Pseudomonas aeruginosa Small ribosomal subunit protein uS11 (rpsK) [Q9HWF8]

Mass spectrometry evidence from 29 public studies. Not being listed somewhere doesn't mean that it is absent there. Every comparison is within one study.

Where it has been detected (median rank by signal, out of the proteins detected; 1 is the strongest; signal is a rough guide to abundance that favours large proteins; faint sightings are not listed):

intracellular in epithelial cells (Pseudomonas aeruginosa with Homo sapiens)	#21 of 4200 (1 study)
cultured cells (Pseudomonas aeruginosa with Pseudomonas phage phiKZ)	#38 of 3000 (2 studies, 35 to 42)
cultured cells	#120 of 2500 (22 studies, middle half 55 to 200)
cultured cells (Pseudomonas aeruginosa with Pseudomonas phage WCHPA-P1)	#230 of 3400 (1 study)

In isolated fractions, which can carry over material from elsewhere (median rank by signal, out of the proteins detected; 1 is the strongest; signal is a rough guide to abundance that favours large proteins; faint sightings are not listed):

cultured cells, polyphosphate granule-enriched pellet	#8 of 720 (1 study)
cultured cells, membranes	#32 of 3600 (1 study)
cultured cells, extracellular vesicles	#48 of 1500 (2 studies, 17 to 79)
cultured cells, soluble fraction	#71 of 2200 (1 study)

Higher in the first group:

oxaborole-resistant mutant 5 vs wild type — Pseudomonas aeruginosa cultured in LB medium to early stationary phase — 2.4-fold (n=4)
oxaborole-resistant mutant 7 vs wild type — Pseudomonas aeruginosa cultured in LB medium to early stationary phase — 2.6-fold (n=4)
oxaborole-resistant mutant 10 vs wild type — Pseudomonas aeruginosa cultured in LB medium to early stationary phase — 3.7-fold (n=4)
oxaborole-resistant mutant 11 vs wild type — Pseudomonas aeruginosa cultured in LB medium to early stationary phase — 3.1-fold (n=4)
nutrient-replete growth vs 48 h nitrogen starvation — Pseudomonas aeruginosa UCBPP-PA14 cells in MOPS minimal medium — 3.7-fold (n=4)

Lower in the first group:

6 h vs 1 h of growth — Pseudomonas aeruginosa PA14 liquid cultures — 2.2-fold (n=4)
10 h vs 1 h of growth — Pseudomonas aeruginosa PA14 liquid cultures — 2.6-fold (n=4)